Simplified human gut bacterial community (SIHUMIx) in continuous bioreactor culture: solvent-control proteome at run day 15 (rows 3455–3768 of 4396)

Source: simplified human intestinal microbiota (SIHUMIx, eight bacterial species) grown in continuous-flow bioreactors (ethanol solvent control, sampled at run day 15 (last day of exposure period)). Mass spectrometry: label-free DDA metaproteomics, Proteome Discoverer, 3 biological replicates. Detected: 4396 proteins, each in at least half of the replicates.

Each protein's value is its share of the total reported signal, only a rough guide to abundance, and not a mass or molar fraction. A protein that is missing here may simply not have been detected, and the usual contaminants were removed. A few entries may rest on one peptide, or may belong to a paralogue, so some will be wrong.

SusC homolog OS (BT_3103) from Bacteroides thetaiotaomicron: 4.7 ppm; PhoH family protein OS (A0A6P1Z7E8): 4.6 ppm; Xanthine dehydrogenase FAD-binding subunit XdhB OS (A0A6P1ZAT8): 4.6 ppm; 3-hydroxybutyryl-CoA dehydratase OS (crt) from Clostridium butyricum: 4.6 ppm; Methionine--tRNA ligase (metG) from Escherichia coli: 4.6 ppm; Putative peptidase OS (BT_3464) from Bacteroides thetaiotaomicron: 4.6 ppm; tRNA(Ile)-lysidine synthase (tilS) from Bacteroides thetaiotaomicron: 4.6 ppm; 30S ribosomal protein S21 OS (rpsU) from Anaerostipes caccae: 4.6 ppm; Putative transmembrane protein OS (BT_4565) from Bacteroides thetaiotaomicron: 4.6 ppm; 3D-(3,5/4)-trihydroxycyclohexane-1,2-dione acylhydrolase (Decyclizing) OS (A0A6P1YZE1): 4.6 ppm; dTDP-4-dehydrorhamnose reductase OS (A0A6P1YUF8): 4.6 ppm; HPr(Ser) phosphatase OS (BT_4315) from Bacteroides thetaiotaomicron: 4.6 ppm; Acetyltransferase OS (BT_0780) from Bacteroides thetaiotaomicron: 4.6 ppm; FAD-dependent oxidoreductase OS (A0A6P1ZBY6): 4.6 ppm; Cys-tRNA(Pro)/Cys-tRNA(Cys) deacylase OS (BT_0579) from Bacteroides thetaiotaomicron: 4.5 ppm; CBS domain-containing protein OS (A0A6P1Z5V3): 4.5 ppm; Uncharacterized protein OS (A0A6P1Z8Y9): 4.5 ppm; N(1)-alpha-phosphoribosyltransferase OS (A0A6P1YTN2): 4.5 ppm; Glycoside transferase family 2 OS (BT_3694) from Bacteroides thetaiotaomicron: 4.5 ppm; FAD:protein FMN transferase OS (BT_4560) from Bacteroides thetaiotaomicron: 4.5 ppm; Multidrug efflux protein OS (BT_1967) from Bacteroides thetaiotaomicron: 4.5 ppm; Sugar ABC transporter permease OS (A0A6P1Z3Q1): 4.5 ppm; ATP-dependent exonuclease sbcC OS (BT_0245) from Bacteroides thetaiotaomicron: 4.4 ppm; DUF5020 family protein (BT_4472) from Bacteroides thetaiotaomicron: 4.4 ppm.
Ribosome maturation factor RimM (rimM) from Bacteroides thetaiotaomicron: 4.4 ppm; Glutamine--tRNA ligase OS (A0A6P1YYK2): 4.4 ppm; 3,4-dihydroxy-2-butanone 4-phosphate synthase (ribB) from Escherichia coli: 4.4 ppm; ThiS protein, involved in thiamine biosynthesis OS (BT_0653) from Bacteroides thetaiotaomicron: 4.4 ppm; Membrane fusion efflux protein OS (BT_2497) from Bacteroides thetaiotaomicron: 4.4 ppm; Acetyl-CoA carboxylase, biotin carboxylase OS (BT_0349) from Bacteroides thetaiotaomicron: 4.4 ppm; SusC homolog OS (BT_1683) from Bacteroides thetaiotaomicron: 4.4 ppm; Glycogen synthase OS (glgA) from Thomasclavelia ramosa: 4.4 ppm; Tetratricopeptide repeat domain protein OS (CLP_2482) from Clostridium butyricum: 4.4 ppm; Putative aminoglycoside efflux pump (Acriflavine resistance protein) OS (BT_0305) from Bacteroides thetaiotaomicron: 4.4 ppm; Glycerate kinase family protein OS (BT_1437) from Bacteroides thetaiotaomicron: 4.4 ppm; Beta-glucanase OS (BT_2550) from Bacteroides thetaiotaomicron: 4.4 ppm; Metallophosphoesterase OS (BT_4139) from Bacteroides thetaiotaomicron: 4.4 ppm; SseB family protein OS (A0A6P1YYQ1): 4.4 ppm; Uncharacterized protein (CLP_1268) from Clostridium butyricum: 4.4 ppm; Two-component system response regulator OS (BT_0990) from Bacteroides thetaiotaomicron: 4.4 ppm; 4Fe-4S dicluster domain-containing protein OS (A0A6P1Z5B2): 4.4 ppm; Putative transmembrane sensor OS (BT_1727) from Bacteroides thetaiotaomicron: 4.3 ppm; tRNA-specific 2-thiouridylase MnmA OS (trmU) from Clostridium butyricum: 4.3 ppm; 50S ribosomal protein L20 OS (rplT) from Clostridium butyricum: 4.3 ppm; Conserved domain protein OS (CLP_2794) from Clostridium butyricum: 4.3 ppm; 50S ribosomal protein L21 OS (rplU) from Clostridium butyricum: 4.3 ppm; Ribose 5-phosphate isomerase B OS (rpiB) from Clostridium butyricum: 4.3 ppm; Pyruvate kinase OS (pyk) from Anaerostipes caccae: 4.3 ppm.
Lipolytic enzyme, G-D-S-L family OS (BT_4158) from Bacteroides thetaiotaomicron: 4.3 ppm; ABC transporter, ATP-binding protein OS (CLP_0135) from Clostridium butyricum: 4.3 ppm; Putative acetyltransferase OS (BT_4641) from Bacteroides thetaiotaomicron: 4.3 ppm; Hydrolase, metal-dependent OS (BT_1367) from Bacteroides thetaiotaomicron: 4.3 ppm; Glycoside transferase family 2 OS (BT_1472) from Bacteroides thetaiotaomicron: 4.3 ppm; DUF3822 family protein (BT_3980) from Bacteroides thetaiotaomicron: 4.3 ppm; Glycoside transferase family 4 OS (BT_3367) from Bacteroides thetaiotaomicron: 4.3 ppm; LPS export ABC transporter periplasmic protein LptC (BT_4369) from Bacteroides thetaiotaomicron: 4.2 ppm; Site-specific DNA-methyltransferase OS (BT_2355) from Bacteroides thetaiotaomicron: 4.2 ppm; M18 family aminopeptidase OS (A0A6P1Z2M6): 4.2 ppm; PTS system, glucose-like IIB component OS (CLORAM_00520) from Thomasclavelia ramosa: 4.2 ppm; Rod shape-determining protein rodA OS (BT_3449) from Bacteroides thetaiotaomicron: 4.2 ppm; Nucleoside-specific channel-forming protein Tsx (tsx) from Escherichia coli: 4.2 ppm; UPF0313 protein CLP_3593 OS (CLP_3593) from Clostridium butyricum: 4.2 ppm; Occludin (BT_0731) from Bacteroides thetaiotaomicron: 4.2 ppm; Conserved domain protein OS (CLP_1396) from Clostridium butyricum: 4.2 ppm; Translation initiation factor IF-3 (infC) from Escherichia coli: 4.2 ppm; PTS system galactitol-specific EIIC component (gatC) from Escherichia coli: 4.2 ppm; Nucleoid-associated protein GXM18_18080 OS (A0A6P1Z4J3): 4.2 ppm; Acid stress chaperone HdeA (hdeA) from Escherichia coli: 4.2 ppm; Transaldolase OS (tal) from Bifidobacterium longum: 4.1 ppm; Tripeptide aminopeptidase OS (pepT) from Clostridium butyricum: 4.1 ppm; Sporulation protein YtfJ OS (ANACAC_00368) from Anaerostipes caccae: 4.1 ppm; UDP-glucose 4-epimerase OS (galE) from Clostridium butyricum: 4.1 ppm.
Putative regulatory protein OS (BT_2366) from Bacteroides thetaiotaomicron: 4.1 ppm; Translation initiation factor IF-2 OS (infB) from Anaerostipes caccae: 4.1 ppm; Glucose-1-phosphate adenylyltransferase OS (glgC) from Anaerostipes caccae: 4.1 ppm; ABC transporter ATP-binding protein OS (BT_4326) from Bacteroides thetaiotaomicron: 4.1 ppm; Asp23/Gls24 family envelope stress response protein OS (A0A6P1Z802): 4.1 ppm; ATPase (BT_3548) from Bacteroides thetaiotaomicron: 4.1 ppm; 50S ribosomal protein L27 OS (rpmA) from Anaerostipes caccae: 4.1 ppm; NADH-quinone oxidoreductase subunit A (nuoA) from Bacteroides thetaiotaomicron: 4.1 ppm; SusC homolog OS (BT_3012) from Bacteroides thetaiotaomicron: 4.1 ppm; Phosphoribosylglycinamide formyltransferase OS (purN) from Bacteroides thetaiotaomicron: 4.1 ppm; Putative exopolyphosphatase OS (BT_0540) from Bacteroides thetaiotaomicron: 4.1 ppm; Glucose-6-phosphate isomerase OS (pgi) from Clostridium butyricum: 4 ppm; Cell division protein FtsZ OS (ftsZ) from Anaerostipes caccae: 4 ppm; Formate/nitrite transporter family protein OS (A0A6P1Z2J8): 4 ppm; Trehalose-6-phosphate hydrolase (treC) from Escherichia coli: 4 ppm; Cyclic nucleotide-binding domain-containing protein OS (BT_1389) from Bacteroides thetaiotaomicron: 4 ppm; SWIM Zn-finger domain protein OS (BT_3004) from Bacteroides thetaiotaomicron: 4 ppm; Cell wall-active antibiotics response LiaF-like C-terminal domain-containing protein (BT_4117) from Bacteroides thetaiotaomicron: 4 ppm; Uncharacterized protein OS (A0A6P1Z4W7): 4 ppm; SusC homolog OS (BT_2032) from Bacteroides thetaiotaomicron: 4 ppm; 2,3-bisphosphoglycerate-independent phosphoglycerate mutase OS (gpmI) from Thomasclavelia ramosa: 4 ppm; Dye-decolorizing peroxidase YfeX (yfeX) from Escherichia coli: 4 ppm; Phage major capsid protein OS (A0A6P1Z1X6): 4 ppm; Protein prenyltransferase OS (BT_2243) from Bacteroides thetaiotaomicron: 4 ppm.
Uncharacterized transporter BT_2092 (BT_2092) from Bacteroides thetaiotaomicron: 4 ppm; Prepilin-type cleavage/methylation N-terminal domain protein OS (ANACAC_01298) from Anaerostipes caccae: 4 ppm; Ribose-5-phosphate isomerase B (Phosphoriboisomerase B) OS (CLP_3906) from Clostridium butyricum: 4 ppm; Capsular polysaccharide biosynthesis protein Cps4K OS (BT_0382) from Bacteroides thetaiotaomicron: 3.9 ppm; Delta-aminolevulinic acid dehydratase OS (A0A6P1Z7H0): 3.9 ppm; Uncharacterized lipoprotein YajG (yajG) from Escherichia coli: 3.9 ppm; Nus factor SuhB (suhB) from Escherichia coli: 3.9 ppm; Beta-galactosidase OS (BT_4160) from Bacteroides thetaiotaomicron: 3.9 ppm; Putative endoribonuclease L-PSP OS (CLORAM_02639) from Thomasclavelia ramosa: 3.9 ppm; Glutamate-1-semialdehyde 2,1-aminomutase OS (A0A6P1YUV0): 3.9 ppm; TIGR00266 family protein OS (ANACAC_00868) from Anaerostipes caccae: 3.9 ppm; Ribose-phosphate pyrophosphokinase OS (prs) from Thomasclavelia ramosa: 3.9 ppm; Quinonprotein alcohol dehydrogenase OS (BT_3059) from Bacteroides thetaiotaomicron: 3.9 ppm; dTDP-glucose 4,6-dehydratase OS (CLP_3306) from Clostridium butyricum: 3.9 ppm; DUF3352 domain-containing protein (BT_1366) from Bacteroides thetaiotaomicron: 3.9 ppm; Histidine kinase OS (A0A6P1YVC4): 3.9 ppm; Gliding motility lipoprotein GldH (BT_3818) from Bacteroides thetaiotaomicron: 3.9 ppm; Sodium:solute symporter OS (A0A6P1Z4X9): 3.9 ppm; Ribosomal RNA large subunit methyltransferase H (rlmH) from Bacteroides thetaiotaomicron: 3.9 ppm; Metal-dependent phosphohydrolase, HD subdomain OS (CLP_0809) from Clostridium butyricum: 3.9 ppm; Valine--tRNA ligase OS (A0A6P1Z2G4): 3.8 ppm; SusC homolog OS (BT_0364) from Bacteroides thetaiotaomicron: 3.8 ppm; Formate dehydrogenase-O major subunit (fdoG) from Escherichia coli: 3.8 ppm; OMP_b-brl_2 domain-containing protein OS (BT_4721) from Bacteroides thetaiotaomicron: 3.8 ppm.
SusD homolog OS (BT_3013) from Bacteroides thetaiotaomicron: 3.8 ppm; 30S ribosomal protein S6 OS (rpsF) from Clostridium butyricum: 3.8 ppm; Uncharacterized protein OS (A0A6P1Z736): 3.8 ppm; Uncharacterized protein OS (A0A6P1Z6P3): 3.8 ppm; Carbohydrate-binding protein (BT_3015) from Bacteroides thetaiotaomicron: 3.8 ppm; NADH:ubiquinone oxidoreductase subunit OS (BT_0124) from Bacteroides thetaiotaomicron: 3.8 ppm; Ferrous iron transport protein B OS (BT_1592) from Bacteroides thetaiotaomicron: 3.8 ppm; Putative lipoprotein OS (BT_0830) from Bacteroides thetaiotaomicron: 3.7 ppm; Putative sporulation protein YyaC OS (ANACAC_02559) from Anaerostipes caccae: 3.7 ppm; 30S ribosomal protein S11 OS (rpsK) from Anaerostipes caccae: 3.7 ppm; Putative patatin-like protein OS (BT_3986) from Bacteroides thetaiotaomicron: 3.7 ppm; Lipoprotein (CLORAM_00565) from Thomasclavelia ramosa: 3.7 ppm; Glutamine synthetase I alpha OS (A0A6P1YYZ8): 3.7 ppm; Transcription termination/antitermination protein NusA OS (A0A6P1YYH3): 3.7 ppm; 30S ribosomal protein S21 OS (rpsU) from Thomasclavelia ramosa: 3.7 ppm; MogA/MoaB family molybdenum cofactor biosynthesis protein OS (A0A6P1Z7T7): 3.7 ppm; Six-hairpin glycosidase OS (BT_2097) from Bacteroides thetaiotaomicron: 3.7 ppm; Dihydroxy-acid dehydratase OS (ilvD) from Thomasclavelia ramosa: 3.7 ppm; Superoxide dismutase [Mn] (sodA) from Escherichia coli: 3.7 ppm; Transcription regulator, TetR family OS (lp_1443) from Lactiplantibacillus plantarum: 3.6 ppm; [FeFe] hydrogenase H-cluster maturation GTPase HydF OS (A0A6P1ZB58): 3.6 ppm; Respiratory-chain NADH dehydrogenase 24 Kd subunit OS (CLORAM_01316) from Thomasclavelia ramosa: 3.6 ppm; Uncharacterized protein (BT_0844) from Bacteroides thetaiotaomicron: 3.6 ppm; Ribosome-binding ATPase YchF (ychF) from Escherichia coli: 3.6 ppm.
Putative ribokinase OS (BT_3576) from Bacteroides thetaiotaomicron: 3.6 ppm; Putative alpha-1,2-mannosidase OS (BT_3965) from Bacteroides thetaiotaomicron: 3.6 ppm; Oleate hydratase OS (A0A6P1YZC2): 3.6 ppm; Secretion protein HlyD family protein OS (CLP_1744) from Clostridium butyricum: 3.6 ppm; Fido domain-containing protein OS (BT_2513) from Bacteroides thetaiotaomicron: 3.6 ppm; CRISPR-associated RAMP protein, Cmr4 family OS (cmr4) from Anaerostipes caccae: 3.6 ppm; 30S ribosomal protein S20 OS (rpsT) from Anaerostipes caccae: 3.6 ppm; Chaperone protein ClpB OS (clpB) from Thomasclavelia ramosa: 3.6 ppm; Glycerophosphodiester phosphodiesterase, periplasmic (glpQ) from Escherichia coli: 3.5 ppm; Response regulator receiver protein OS (CLP_1712) from Clostridium butyricum: 3.5 ppm; Leucine--tRNA ligase OS (leuS) from Clostridium butyricum: 3.5 ppm; Pectate lyase OS (BT_4115) from Bacteroides thetaiotaomicron: 3.5 ppm; Cycloisomaltooligosaccharide glucanotransferase OS (BT_3087) from Bacteroides thetaiotaomicron: 3.5 ppm; Dephospho-CoA kinase OS (A0A6P1YUA4): 3.5 ppm; Acetyltransferase, GNAT family OS (CLP_0927) from Clostridium butyricum: 3.5 ppm; Ribosome-recycling factor OS (frr) from Anaerostipes caccae: 3.5 ppm; Diaminopropionate ammonia-lyase OS (dpaL) from Clostridium butyricum: 3.5 ppm; CoA transferase OS (ANACAC_03475) from Anaerostipes caccae: 3.5 ppm; V-type ATP synthase subunit I OS (A0A6P1Z4X1): 3.5 ppm; Putative thiazole biosynthesis protein OS (CLP_0277) from Clostridium butyricum: 3.5 ppm; Heat shock protein Hsp20 OS (CLP_1581) from Clostridium butyricum: 3.4 ppm; Glucose-1-phosphate thymidylyltransferase OS (BT_0463) from Bacteroides thetaiotaomicron: 3.4 ppm; Phosphoribosyl pyrophosphate synthase OS (CLP_2155) from Clostridium butyricum: 3.4 ppm; Putative NTP pyrophosphohydrolase OS (BT_3972) from Bacteroides thetaiotaomicron: 3.4 ppm.
Uncharacterized protein (BT_0931) from Bacteroides thetaiotaomicron: 3.4 ppm; V-type ATP synthase alpha chain OS (atpA) from Thomasclavelia ramosa: 3.4 ppm; YolD-like protein (CLORAM_01769) from Thomasclavelia ramosa: 3.4 ppm; Putative inosine-uridine preferring nucleoside hydrolase OS (BT_2808) from Bacteroides thetaiotaomicron: 3.4 ppm; DUF3037 domain-containing protein (BT_0134) from Bacteroides thetaiotaomicron: 3.4 ppm; Pyridine nucleotide-disulphide oxidoreductase-like protein OS (BT_0434) from Bacteroides thetaiotaomicron: 3.4 ppm; Nucleic acid-binding protein (CLORAM_01117) from Thomasclavelia ramosa: 3.4 ppm; Thioredoxin OS (A0A6P1YXZ4): 3.4 ppm; Alpha/beta hydrolase OS (A0A6P1YY35): 3.4 ppm; Branched-chain-amino-acid aminotransferase OS (ilvE) from Anaerostipes caccae: 3.4 ppm; UPF0145 protein GXM18_20730 OS (A0A6P1Z5S5): 3.4 ppm; Two-component system response regulator OS (BT_0856) from Bacteroides thetaiotaomicron: 3.4 ppm; SH3 domain-containing protein OS (A0A6P1Z8S5): 3.4 ppm; Putative acetyltransferase OS (BT_0999) from Bacteroides thetaiotaomicron: 3.3 ppm; Uncharacterized protein (BT_2981) from Bacteroides thetaiotaomicron: 3.3 ppm; Mobilization protein A-like protein OS (BT_p548206) from Bacteroides thetaiotaomicron: 3.3 ppm; Putative ribonucleoprotein-related protein OS (BT_1766) from Bacteroides thetaiotaomicron: 3.3 ppm; Indole-3-glycerol phosphate synthase (trpC) from Bacteroides thetaiotaomicron: 3.3 ppm; Phosphoribosylformylglycinamidine synthase OS (ANACAC_00434) from Anaerostipes caccae: 3.3 ppm; Uncharacterized protein (BT_3909) from Bacteroides thetaiotaomicron: 3.3 ppm; Cupin domain-containing protein OS (A0A6P1Z947): 3.3 ppm; Yip1 domain-containing protein (BT_1255) from Bacteroides thetaiotaomicron: 3.3 ppm; Pyruvate carboxylase OS (pyc) from Anaerostipes caccae: 3.3 ppm; Chondroitin sulfate ABC lyase OS (BT_3350) from Bacteroides thetaiotaomicron: 3.3 ppm.
Exodeoxyribonuclease 7 small subunit OS (BT_3891) from Bacteroides thetaiotaomicron: 3.3 ppm; Aminotransferase OS (A0A6P1Z0Q4): 3.3 ppm; DNA polymerase III subunit delta' OS (A0A6P1Z7Z3): 3.3 ppm; Malonyl CoA-acyl carrier protein transacylase (fabD) from Escherichia coli: 3.3 ppm; Iron-containing alcohol dehydrogenase OS (A0A6P1Z2E9): 3.2 ppm; Alpha-1,2-mannosidase OS (BT_3858) from Bacteroides thetaiotaomicron: 3.2 ppm; Glycoside transferase family 4 OS (BT_3369) from Bacteroides thetaiotaomicron: 3.2 ppm; Uncharacterized protein (BT_2353) from Bacteroides thetaiotaomicron: 3.2 ppm; Stage 0 sporulation protein A homolog OS (ANACAC_01255) from Anaerostipes caccae: 3.2 ppm; Two-component system sensor histidine kinase/response regulator, hybrid (One-component system) OS (BT_4111) from Bacteroides thetaiotaomicron: 3.2 ppm; Threonine--tRNA ligase OS (thrS) from Clostridium butyricum: 3.2 ppm; Fe-S-containing hydro-lyase OS (A0A6P1YWL4): 3.2 ppm; Thioredoxin OS (A0A6P1Z1Y5): 3.2 ppm; Lipoprotein (BT_0845) from Bacteroides thetaiotaomicron: 3.2 ppm; Uncharacterized protein (BT_1839) from Bacteroides thetaiotaomicron: 3.2 ppm; DUF3991 domain-containing protein OS (BT_1940) from Bacteroides thetaiotaomicron: 3.2 ppm; Penicillin-binding protein 2 (PBP-2) OS (BT_3816) from Bacteroides thetaiotaomicron: 3.2 ppm; Putative phosphohydrolase OS (BT_2013) from Bacteroides thetaiotaomicron: 3.2 ppm; Putative petidase OS (BT_1550) from Bacteroides thetaiotaomicron: 3.2 ppm; CDP-diacylglycerol--serine O-phosphatidyltransferase OS (BT_2232) from Bacteroides thetaiotaomicron: 3.2 ppm; Tryptophan--tRNA ligase OS (A0A6P1Z5Y8): 3.2 ppm; Cysteine desulfurase IscS OS (A0A6P1Z9C5): 3.2 ppm; 30S ribosomal protein S14 type Z OS (A0A6P1Z5E3): 3.2 ppm; SusC homolog OS (BT_1552) from Bacteroides thetaiotaomicron: 3.2 ppm.
DUF445 family protein OS (A0A6P1Z232): 3.2 ppm; Carbamoyl-phosphate synthase large chain OS (carB) from Thomasclavelia ramosa: 3.1 ppm; Putative beta-xylosidase OS (BT_2852) from Bacteroides thetaiotaomicron: 3.1 ppm; NADH peroxidase OS (A0A6P1Z0M8): 3.1 ppm; Putative amidohydrolase OS (BT_0259) from Bacteroides thetaiotaomicron: 3.1 ppm; ABC transporter substrate-binding protein OS (A0A6P1Z5T8): 3.1 ppm; Sugar transferase OS (A0A6P1YYX0): 3.1 ppm; Uncharacterized protein OS (A0A6P1Z7H6): 3.1 ppm; Homoserine O-acetyltransferase OS (A0A6P1Z7Y6): 3.1 ppm; Transcriptional regulator OS (BT_3997) from Bacteroides thetaiotaomicron: 3.1 ppm; dTDP-glucose 4,6-dehydratase OS (rfbB) from Anaerostipes caccae: 3.1 ppm; SusC homolog OS (BT_2461) from Bacteroides thetaiotaomicron: 3.1 ppm; DNA repair protein RecO (recO) from Bacteroides thetaiotaomicron: 3.1 ppm; Non-ribosomal peptide synthetase NpsA OS (npsA) from Lactiplantibacillus plantarum: 3.1 ppm; Electron transfer flavoprotein, beta subunit OS (CLP_2248) from Clostridium butyricum: 3.1 ppm; Putative ABC transporter ATP-binding protein OS (BT_0562) from Bacteroides thetaiotaomicron: 3 ppm; Winged helix-turn-helix domain-containing protein (BT_p548224) from Bacteroides thetaiotaomicron: 3 ppm; Ferredoxin-type protein OS (BT_0775) from Bacteroides thetaiotaomicron: 3 ppm; ATP-dependent Clp protease ATP-binding subunit ClpX OS (A0A6P1YWR3): 3 ppm; Putative transmembrane protein OS (BT_2211) from Bacteroides thetaiotaomicron: 3 ppm; Putative H+/peptide symporter OS (BT_0580) from Bacteroides thetaiotaomicron: 3 ppm; Lactaldehyde dehydrogenase (aldA) from Escherichia coli: 3 ppm; PfkB domain protein OS (CLP_1259) from Clostridium butyricum: 3 ppm; Cold-shock DNA-binding domain protein OS (CLORAM_02347) from Thomasclavelia ramosa: 3 ppm.
Ribosome-recycling factor (frr) from Escherichia coli: 3 ppm; Ribosome hibernation promoting factor OS (raiA) from Thomasclavelia ramosa: 3 ppm; Concanavalin A-like lectin/glucanase OS (BT_3523) from Bacteroides thetaiotaomicron: 3 ppm; Translational GTPase TypA OS (A0A6P1YYE2): 3 ppm; Phosphoribosyl pyrophosphate synthase OS (A0A6P1YVD5): 3 ppm; Putative ATPase OS (BT_0335) from Bacteroides thetaiotaomicron: 3 ppm; 2-hydroxyacid dehydrogenase OS (A0A6P1ZB84): 3 ppm; Alpha-1,4 glucan phosphorylase OS (glgP) from Anaerostipes caccae: 2.9 ppm; Phosphoserine aminotransferase OS (serC) from Anaerostipes caccae: 2.9 ppm; Endonuclease/exonuclease/phosphatase-like protein OS (BT_2833) from Bacteroides thetaiotaomicron: 2.9 ppm; Chemotaxis protein CheA OS (cheA) from Clostridium butyricum: 2.9 ppm; 4Fe-4S ferredoxin, iron-sulfur binding-like protein OS (BT_0426) from Bacteroides thetaiotaomicron: 2.9 ppm; Elp3 domain-containing protein OS (BT_4125) from Bacteroides thetaiotaomicron: 2.9 ppm; 5-formyltetrahydrofolate cyclo-ligase OS (BT_4258) from Bacteroides thetaiotaomicron: 2.9 ppm; ATP-dependent zinc metalloprotease FtsH OS (ftsH) from Clostridium butyricum: 2.9 ppm; Alpha-galactosidase OS (A0A6P1Z507): 2.9 ppm; Transcription elongation factor GreA (greA) from Escherichia coli: 2.9 ppm; Phosphoribosylformylglycinamidine cyclo-ligase OS (purM) from Lactiplantibacillus plantarum: 2.9 ppm; Uncharacterized protein OS (A0A6P1Z5R3): 2.9 ppm; Phospholipase/Carboxylesterase OS (BT_3286) from Bacteroides thetaiotaomicron: 2.9 ppm; Citrate synthase (gltA) from Escherichia coli: 2.9 ppm; DUF2490 domain-containing protein (BT_0197) from Bacteroides thetaiotaomicron: 2.9 ppm; Two-component system response regulator OS (BT_0732) from Bacteroides thetaiotaomicron: 2.8 ppm; MurNAc-LAA domain-containing protein OS (A0A6P1Z328): 2.8 ppm.
NAD-dependent malic enzyme (maeA) from Escherichia coli: 2.8 ppm; Cold-shock DNA-binding domain protein OS (ANACAC_00103) from Anaerostipes caccae: 2.8 ppm; RutC family protein YoaB (yoaB) from Escherichia coli: 2.8 ppm; Dihydroorotase OS (A0A6P1YY06): 2.8 ppm; ATP synthase subunit F OS (A0A6P1Z1W7): 2.8 ppm; Alpha/beta hydrolase (CLORAM_01466) from Thomasclavelia ramosa: 2.8 ppm; Acyl-CoA dehydrogenase, C-terminal domain protein OS (ANACAC_01346) from Anaerostipes caccae: 2.8 ppm; Transcriptional regulator OS (BT_0156) from Bacteroides thetaiotaomicron: 2.8 ppm; Glycoside transferase family 2 OS (BT_3388) from Bacteroides thetaiotaomicron: 2.8 ppm; Putative chlorophyll synthesis pathway protein BchC OS (ANACAC_02666) from Anaerostipes caccae: 2.8 ppm; Beta-N-acetylhexosaminidase OS (BT_4681) from Bacteroides thetaiotaomicron: 2.7 ppm; Ribonuclease Y OS (A0A6P1Z8K3): 2.7 ppm; Primosomal protein N' OS (priA) from Bacteroides thetaiotaomicron: 2.7 ppm; Uncharacterized protein (CLORAM_02730) from Thomasclavelia ramosa: 2.7 ppm; Gamma-glutamyl phosphate reductase OS (A0A6P1Z1Y9): 2.7 ppm; Uncharacterized protein OS (A0A6P1Z687): 2.7 ppm; Multidrug efflux pump channel protein OS (BT_1965) from Bacteroides thetaiotaomicron: 2.7 ppm; Glutamine synthetase (glnA) from Escherichia coli: 2.7 ppm; SusC homolog OS (BT_4470) from Bacteroides thetaiotaomicron: 2.7 ppm; Acetyltransferase OS (BT_1079) from Bacteroides thetaiotaomicron: 2.7 ppm; CHAT domain-containing protein (BT_4757) from Bacteroides thetaiotaomicron: 2.7 ppm; Precorrin-8X methylmutase OS (A0A6P1YVZ4): 2.7 ppm; Glycerol-3-phosphate dehydrogenase (gpsA) from Anaerostipes caccae: 2.7 ppm; Histidinol-phosphatase OS (BT_4257) from Bacteroides thetaiotaomicron: 2.6 ppm.
Transcriptional regulator OS (BT_3122) from Bacteroides thetaiotaomicron: 2.6 ppm; Oligoendopeptidase F OS (pepF) from Clostridium butyricum: 2.6 ppm; 2Fe-2S iron-sulfur cluster binding domain-containing protein OS (A0A6P1Z7P2): 2.6 ppm; Cytidylate kinase-like family protein OS (A0A6P1Z849): 2.6 ppm; Methylglyoxal synthase OS (A0A6P1YVR6): 2.6 ppm; Brachyurin OS (CLP_3300) from Clostridium butyricum: 2.6 ppm; Aconitate hydratase B (acnB) from Escherichia coli: 2.6 ppm; Non-specific protein-tyrosine kinase OS (A0A6P1Z8G9): 2.6 ppm; S1 RNA binding domain protein OS (ANACAC_00921) from Anaerostipes caccae: 2.6 ppm; DUF5109 domain-containing protein OS (BT_0435) from Bacteroides thetaiotaomicron: 2.6 ppm; Lipoprotein (BT_0064) from Bacteroides thetaiotaomicron: 2.6 ppm; Glycoside hydrolase family 1 protein OS (CLORAM_02355) from Thomasclavelia ramosa: 2.6 ppm; Glutamine-binding periplasmic protein (glnH) from Escherichia coli: 2.6 ppm; Two-component system sensor histidine kinase OS (BT_1833) from Bacteroides thetaiotaomicron: 2.6 ppm; Glycosyl hydrolase family protein OS (CLORAM_01244) from Thomasclavelia ramosa: 2.6 ppm; Peptidylprolyl isomerase OS (CLP_3174) from Clostridium butyricum: 2.6 ppm; Malate synthase A (aceB) from Escherichia coli: 2.6 ppm; Mannose-6-phosphate isomerase (manA) from Escherichia coli: 2.5 ppm; Putative permease OS (BT_2417) from Bacteroides thetaiotaomicron: 2.5 ppm; Glutamine--fructose-6-phosphate aminotransferase [isomerizing] OS (glmS) from Clostridium butyricum: 2.5 ppm; Uncharacterized protein OS (A0A6P1YXF6): 2.5 ppm; Dihydroxyacetone kinase, L subunit OS (dhaL) from Clostridium butyricum: 2.5 ppm; SusD homolog OS (BT_2967) from Bacteroides thetaiotaomicron: 2.5 ppm; RNA polymerase sigma factor SigA OS (A0A6P1YUH6): 2.5 ppm.
Glycoside hydrolase family 2 protein OS (A0A6P1YWB0): 2.5 ppm; Gfo/Idh/MocA family oxidoreductase OS (A0A6P1Z452): 2.5 ppm.